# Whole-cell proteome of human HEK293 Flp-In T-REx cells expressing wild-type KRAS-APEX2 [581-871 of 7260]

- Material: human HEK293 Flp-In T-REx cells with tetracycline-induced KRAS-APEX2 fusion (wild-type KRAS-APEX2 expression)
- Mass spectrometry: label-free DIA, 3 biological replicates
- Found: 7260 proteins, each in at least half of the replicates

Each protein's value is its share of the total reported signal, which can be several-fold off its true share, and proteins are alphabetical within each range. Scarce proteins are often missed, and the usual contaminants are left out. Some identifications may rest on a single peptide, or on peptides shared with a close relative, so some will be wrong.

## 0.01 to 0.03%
symbol,description
ABCE1,ATP-binding cassette sub-family E member 1
ABCF2,ATP-binding cassette sub-family F member 2
ACAA2,"3-ketoacyl-CoA thiolase, mitochondrial"
ACADM,"Medium-chain specific acyl-CoA dehydrogenase, mitochondrial"
ACP1,Low molecular weight phosphotyrosine protein phosphatase
ACTR2,Actin-related protein 2
ADK,Adenosine kinase
ADSS2,Adenylosuccinate synthetase isozyme 2
AIFM1,"Apoptosis-inducing factor 1, mitochondrial"
AIMP2,Aminoacyl tRNA synthase complex-interacting multifunctional protein 2
ALDH1A2/ALDH2,Retinal dehydrogenase 2
ALDH9A1,4-trimethylaminobutyraldehyde dehydrogenase
ALDOC,Fructose-bisphosphate aldolase C
ALG13,UDP-N-acetylglucosamine transferase subunit ALG13
ANP32E,Acidic leucine-rich nuclear phosphoprotein 32 family member E
AP2B1/AP1B1,AP-2 complex subunit beta
APEX1,DNA repair nuclease/redox regulator APEX1
APMAP,Adipocyte plasma membrane-associated protein
ARF4,ADP-ribosylation factor 4
ARPC3,Actin-related protein 2/3 complex subunit 3
ARPC4,Actin-related protein 2/3 complex subunit 4
ARPC5,Actin-related protein 2/3 complex subunit 5
ARPP19,cAMP-regulated phosphoprotein 19
ASNS,Asparagine synthetase [glutamine-hydrolyzing]
ASS1,Argininosuccinate synthase
ATAD3A,ATPase family AAA domain-containing protein 3A
ATP5F1D,"ATP synthase F(1) complex subunit delta, mitochondrial"
ATP5ME,"ATP synthase F(0) complex subunit e, mitochondrial"
ATP6V1F,V-type proton ATPase subunit F
BAG3,BAG family molecular chaperone regulator 3
BLVRA,Biliverdin reductase A
BLVRB,Flavin reductase (NADPH)
BRIX1,Ribosome biogenesis protein BRX1 homolog
CALU,Calumenin
CBS,Cystathionine beta-synthase
CBX1,Chromobox protein homolog 1
CCAR2,Cell cycle and apoptosis regulator protein 2
CDK2,Cyclin-dependent kinase 2
CHCHD2/CHCHD2P9,Coiled-coil-helix-coiled-coil-helix domain-containing protein 2
CHMP2B,Charged multivesicular body protein 2b
CHORDC1,Cysteine and histidine-rich domain-containing protein 1
CIAPIN1,Anamorsin
CKAP4,Cytoskeleton-associated protein 4
CKAP5,Cytoskeleton-associated protein 5
CLTA,Clathrin light chain A
CMBL,Carboxymethylenebutenolidase homolog
CMPK1,UMP-CMP kinase
CNBP,CCHC-type zinc finger nucleic acid binding protein
CNDP2,Cytosolic non-specific dipeptidase
CNN3,Calponin-3
CNPY2,Protein canopy homolog 2
COL14A1,Collagen alpha-1(XIV) chain
COPB2,Coatomer subunit beta'
COPS7B,COP9 signalosome complex subunit 7b
CORO1C,Coronin-1C
CPNE3,Copine-3
CPSF6,Cleavage and polyadenylation specificity factor subunit 6
CSDE1,Cold shock domain-containing protein E1
CSNK2B,Casein kinase II subunit beta
CTBP2/CTBP1,C-terminal-binding protein 2
CTTN,Src substrate cortactin
CUL4B,Cullin-4B
DDX19A/DDX19B,ATP-dependent RNA helicase DDX19A
DDX46,Probable ATP-dependent RNA helicase DDX46
DDX6,Probable ATP-dependent RNA helicase DDX6
DENR,Density-regulated protein
DHX15/DHX16/DHX8,ATP-dependent RNA helicase DHX15
DLAT,"Dihydrolipoyllysine-residue acetyltransferase component of pyruvate dehydrogenase complex, mitochondrial"
DLST,"Dihydrolipoyllysine-residue succinyltransferase component of 2-oxoglutarate dehydrogenase complex, mitochondrial"
DNAJA1,DnaJ homolog subfamily A member 1
DNAJB1,DnaJ homolog subfamily B member 1
DNAJC7,DnaJ homolog subfamily C member 7
DNAJC8,DnaJ homolog subfamily C member 8
DNM1L,Dynamin-1-like protein
DNM2/DNM3,Dynamin-2
DNPH1,5-hydroxymethyl-dUMP N-hydrolase
EBNA1BP2,Probable rRNA-processing protein EBP2
ECHS1,"Enoyl-CoA hydratase, mitochondrial"
EEF1E1,Eukaryotic translation elongation factor 1 epsilon-1
EIF2S2,Eukaryotic translation initiation factor 2 subunit 2
EIF3B,Eukaryotic translation initiation factor 3 subunit B
EIF3C/EIF3CL,Eukaryotic translation initiation factor 3 subunit C
EIF3D,Eukaryotic translation initiation factor 3 subunit D
EIF3H,Eukaryotic translation initiation factor 3 subunit H
EIF3K,Eukaryotic translation initiation factor 3 subunit K
EIF3L,Eukaryotic translation initiation factor 3 subunit L
EMD,Emerin
FAHD2A/FAHD2B,"Oxaloacetate tautomerase FAHD2A, mitochondrial"
FARSA,Phenylalanine--tRNA ligase alpha subunit
FARSB,Phenylalanine--tRNA ligase beta subunit
FH,"Fumarate hydratase, mitochondrial"
FHL1,Four and a half LIM domains protein 1
FLOT1,Flotillin-1
FUBP3,Far upstream element-binding protein 3
GATD3,"Glutamine amidotransferase-like class 1 domain-containing protein 3, mitochondrial"
GCN1,Stalled ribosome sensor GCN1
GDI1,Rab GDP dissociation inhibitor alpha
GLUD1/GLUD2,"Glutamate dehydrogenase 1, mitochondrial"
GNB1/GNB2,Guanine nucleotide-binding protein G(I)/G(S)/G(T) subunit beta-1
GNL3,Guanine nucleotide-binding protein-like 3
GOT1,"Aspartate aminotransferase, cytoplasmic"
GRB2,Growth factor receptor-bound protein 2
GSK3A/GSK3B,Glycogen synthase kinase-3 alpha
GSPT1,Eukaryotic peptide chain release factor GTP-binding subunit ERF3A
GSR,"Glutathione reductase, mitochondrial"
GTF2I,General transcription factor II-I
GTF3C2,General transcription factor 3C polypeptide 2
H1-10,Histone H1.10
HADH,"Hydroxyacyl-coenzyme A dehydrogenase, mitochondrial"
HARS1/HARS2,"Histidine--tRNA ligase, cytoplasmic"
HK1,Hexokinase-1
HMGCS1,"Hydroxymethylglutaryl-CoA synthase, cytoplasmic"
HMGN1,Non-histone chromosomal protein HMG-14
HMGN3,High mobility group nucleosome-binding domain-containing protein 3
HNRNPUL1,Heterogeneous nuclear ribonucleoprotein U-like protein 1
HNRNPUL2,Heterogeneous nuclear ribonucleoprotein U-like protein 2
HSD17B4,Peroxisomal multifunctional enzyme type 2
HSPBP1,Hsp70-binding protein 1
HSPH1,Heat shock protein 105 kDa
IARS1,"Isoleucine--tRNA ligase, cytoplasmic"
IDH3A,"Isocitrate dehydrogenase [NAD] subunit alpha, mitochondrial"
IMMT,MICOS complex subunit MIC60
IPO4,Importin-4
IPO7,Importin-7
ITPR3,"Inositol 1,4,5-trisphosphate-gated calcium channel ITPR3"
KARS1,Lysine--tRNA ligase
LARP1,La-related protein 1
LARS1,"Leucine--tRNA ligase, cytoplasmic"
LIG3,DNA ligase 3
LIN7C,Protein lin-7 homolog C
LMAN1,Protein ERGIC-53
LMAN2,Vesicular integral-membrane protein VIP36
LMNA,Prelamin-A/C
LRPPRC,"Leucine-rich PPR motif-containing protein, mitochondrial"
LRRC41,Leucine-rich repeat-containing protein 41
LSM3,U6 snRNA-associated Sm-like protein LSm3
LSM7,U6 snRNA-associated Sm-like protein LSm7
LUC7L2,Putative RNA-binding protein Luc7-like 2
MAD2L1,Mitotic spindle assembly checkpoint protein MAD2A
MAN2C1,Alpha-mannosidase 2C1
MAP2K1,Dual specificity mitogen-activated protein kinase kinase 1
MAP4,Microtubule-associated protein 4
MCM2,DNA replication licensing factor MCM2
MCM4,DNA replication licensing factor MCM4
MCM6,DNA replication licensing factor MCM6
MKI67,Proliferation marker protein Ki-67
MRTO4,mRNA turnover protein 4 homolog
MYH10/MYH14,Myosin-10
NAA15,"N-alpha-acetyltransferase 15, NatA auxiliary subunit"
NAMPT,Nicotinamide phosphoribosyltransferase
NDUFA4,Cytochrome c oxidase subunit NDUFA4
NDUFS1,"NADH-ubiquinone oxidoreductase 75 kDa subunit, mitochondrial"
NDUFV2,"NADH dehydrogenase [ubiquinone] flavoprotein 2, mitochondrial"
NEDD8,Ubiquitin-like protein NEDD8
NMT2/NMT1,Glycylpeptide N-tetradecanoyltransferase 2
NOP2,28S rRNA (cytosine(4447)-C(5))-methyltransferase
NOP56,Nucleolar protein 56
NOP58,Nucleolar protein 58
NPEPPS/NPEPPSL1,Puromycin-sensitive aminopeptidase
NUCB2,Nucleobindin-2
NUDT5,ADP-sugar pyrophosphatase
NUP93,Nuclear pore complex protein Nup93
OTUB1,Ubiquitin thioesterase OTUB1
PABPN1/PABPN1L,Polyadenylate-binding protein 2
PAFAH1B3,Platelet-activating factor acetylhydrolase IB subunit alpha1
PCBD1/PCBD2,Pterin-4-alpha-carbinolamine dehydratase
PCNP,PEST proteolytic signal-containing nuclear protein
PDCD6IP,Programmed cell death 6-interacting protein
PDHA1,"Pyruvate dehydrogenase E1 component subunit alpha, somatic form, mitochondrial"
PDHB,"Pyruvate dehydrogenase E1 component subunit beta, mitochondrial"
PDLIM1,PDZ and LIM domain protein 1
PDS5A,Sister chromatid cohesion protein PDS5 homolog A
PFDN1,Prefoldin subunit 1
PFDN6,Prefoldin subunit 6
PGAM5,"Serine/threonine-protein phosphatase PGAM5, mitochondrial"
PGLS,6-phosphogluconolactonase
PGP,Glycerol-3-phosphate phosphatase
PIN1,Peptidyl-prolyl cis-trans isomerase NIMA-interacting 1
PIN4,Peptidyl-prolyl cis-trans isomerase NIMA-interacting 4
PLP2,Proteolipid protein 2
PPIF,"Peptidyl-prolyl cis-trans isomerase F, mitochondrial"
PPP1CC/PPP1CA/PPP1CB,Serine/threonine-protein phosphatase PP1-gamma catalytic subunit
PPP2CB/PPP2CA,Serine/threonine-protein phosphatase 2A catalytic subunit beta isoform
PPP2R2A,Serine/threonine-protein phosphatase 2A 55 kDa regulatory subunit B alpha isoform
PRDM2,PR domain zinc finger protein 2
PRDX5,"Peroxiredoxin-5, mitochondrial"
PRMT5,Protein arginine N-methyltransferase 5
PSIP1,PC4 and SFRS1-interacting protein
PSMB3,Proteasome subunit beta type-3
PSMC5,26S proteasome regulatory subunit 8
PSMC6,26S proteasome regulatory subunit 10B
PSMD1,26S proteasome non-ATPase regulatory subunit 1
PSMD11,26S proteasome non-ATPase regulatory subunit 11
PSMD13,26S proteasome non-ATPase regulatory subunit 13
PSMD14,26S proteasome non-ATPase regulatory subunit 14
PSMD2,26S proteasome non-ATPase regulatory subunit 2
PSMD6,26S proteasome non-ATPase regulatory subunit 6
PSMD7,26S proteasome non-ATPase regulatory subunit 7
PSMD8,26S proteasome non-ATPase regulatory subunit 8
PSMF1,Proteasome inhibitor PI31 subunit
PURA,Transcriptional activator protein Pur-alpha
PYGL/PYGB/PYGM,"Glycogen phosphorylase, liver form"
QARS1,Glutamine--tRNA ligase
RAB5A/RAB5C/RAB5B,Ras-related protein Rab-5A
RAB6A,Ras-related protein Rab-6A
RBBP4,Histone-binding protein RBBP4
RBM14,RNA-binding protein 14
RBM3,RNA-binding protein 3
RBM4B/RBM4,RNA-binding protein 4B
RCC1,Regulator of chromosome condensation
RNH1,Ribonuclease inhibitor
RNPEP,Aminopeptidase B
RPA2,Replication protein A 32 kDa subunit
RPL36AL,Ribosomal protein eL42-like
RPL37A/RPL37AP8,Large ribosomal subunit protein eL43
RPL39/RPL39P5,Large ribosomal subunit protein eL39
RPN2,Dolichyl-diphosphooligosaccharide--protein glycosyltransferase subunit 2
RRM2,Ribonucleoside-diphosphate reductase subunit M2
RRP1B,Ribosomal RNA processing protein 1 homolog B
RTCB,RNA-splicing ligase RtcB homolog
RTN3,Reticulon-3
RTN4,Reticulon-4
RTRAF,"RNA transcription, translation and transport factor protein"
SAFB,Scaffold attachment factor B1
SARNP,SAP domain-containing ribonucleoprotein
SCO1,"Protein SCO1 homolog, mitochondrial"
SCP2,Sterol carrier protein 2
SDHB,"Succinate dehydrogenase [ubiquinone] iron-sulfur subunit, mitochondrial"
SEC22B,Vesicle-trafficking protein SEC22b
SEPTIN7/SEPTIN14,Septin-7
SF3A1,Splicing factor 3A subunit 1
SF3B1,Splicing factor 3B subunit 1
SFXN1,Sideroflexin-1
SGTA,Small glutamine-rich tetratricopeptide repeat-containing protein alpha
SLC12A7,Solute carrier family 12 member 7
SLC16A1,Monocarboxylate transporter 1
SLC25A1,"Tricarboxylate transport protein, mitochondrial"
SLC25A11,Mitochondrial 2-oxoglutarate/malate carrier protein
SMS,Spermine synthase
SNRNP200,U5 small nuclear ribonucleoprotein 200 kDa helicase
SOD2,"Superoxide dismutase [Mn], mitochondrial"
SON,Protein SON
SPTBN1,"Spectrin beta chain, non-erythrocytic 1"
SRPK1,SRSF protein kinase 1
SRRT,Serrate RNA effector molecule homolog
SSR1,Translocon-associated protein subunit alpha
STIM1,Stromal interaction molecule 1
STOML2,"Stomatin-like protein 2, mitochondrial"
STRAP,Serine-threonine kinase receptor-associated protein
STUB1,E3 ubiquitin-protein ligase CHIP
SUCLG1,"Succinate--CoA ligase [ADP/GDP-forming] subunit alpha, mitochondrial"
SURF4,Surfeit locus protein 4
TARDBP,TAR DNA-binding protein 43
TBCB,Tubulin-folding cofactor B
TCOF1,Treacle protein
TECR,Very-long-chain enoyl-CoA reductase
TES,Testin
TFAM,"Transcription factor A, mitochondrial"
TFG,Protein TFG
TIMM13,Mitochondrial import inner membrane translocase subunit Tim13
TIMM50,Mitochondrial import inner membrane translocase subunit TIM50
TMEM109,Voltage-gated monoatomic cation channel TMEM109
TOP2A,DNA topoisomerase 2-alpha
TP53,Cellular tumor antigen p53
TPRG1L,Tumor protein p63-regulated gene 1-like protein
TPT1,Translationally-controlled tumor protein
TRIM25,E3 ubiquitin/ISG15 ligase TRIM25
TRIM33,E3 ubiquitin-protein ligase TRIM33
TSPAN3,Tetraspanin-3
TUBB3/TUBB6,Tubulin beta-3 chain
TXNDC12,Thioredoxin domain-containing protein 12
TXNDC17,Thioredoxin domain-containing protein 17
TYMS,Thymidylate synthase
TYSND1,Peroxisomal leader peptide-processing protease
U2AF1,Splicing factor U2AF 35 kDa subunit
U2SURP,U2 snRNP-associated SURP motif-containing protein
UBE2K,Ubiquitin-conjugating enzyme E2 K
UBE2L3/UBE2L5,Ubiquitin-conjugating enzyme E2 L3
UBQLN4,Ubiquilin-4
UQCRC1,"Cytochrome b-c1 complex subunit 1, mitochondrial"
UQCRC2,"Cytochrome b-c1 complex subunit 2, mitochondrial"
UQCRQ,Cytochrome b-c1 complex subunit 8
VAPA,Vesicle-associated membrane protein-associated protein A
VAT1,Synaptic vesicle membrane protein VAT-1 homolog
VCL,Vinculin
VPS26A,Vacuolar protein sorting-associated protein 26A
VPS29,Vacuolar protein sorting-associated protein 29
WARS1,"Tryptophan--tRNA ligase, cytoplasmic"
WDR3,WD repeat-containing protein 3
XPO1,Exportin-1
ZNF207,BUB3-interacting and GLEBS motif-containing protein ZNF207